Ig-like domain-containing protein (A0A9L0R9S5), Equus caballus

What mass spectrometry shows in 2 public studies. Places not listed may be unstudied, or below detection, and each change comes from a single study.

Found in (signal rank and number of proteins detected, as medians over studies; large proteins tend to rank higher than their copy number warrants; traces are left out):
- right atrium — #38 of 3000 (1 study)
- left atrium — #50 of 3100 (1 study)
- endometrium — #57 of 2000 (1 study)
- left ventricle — #110 of 2700 (1 study)